== EDA30 Protein EMBRYO SAC DEVELOPMENT ARREST 30 in Arabidopsis thaliana ==

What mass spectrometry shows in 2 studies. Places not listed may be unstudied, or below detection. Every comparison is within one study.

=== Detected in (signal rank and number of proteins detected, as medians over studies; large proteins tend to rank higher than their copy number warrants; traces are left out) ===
whole plant — rank 5300 of 10000 (1 study)

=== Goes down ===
imbibed (48 h) vs after-ripened seeds, monosomal fraction — seeds of Arabidopsis thaliana accession Col-0 — 4.2× (n=3)
imbibed (48 h) vs after-ripened seeds, monosomal fraction — seeds of Arabidopsis thaliana accession Cvi-0 — 4.5× (n=3)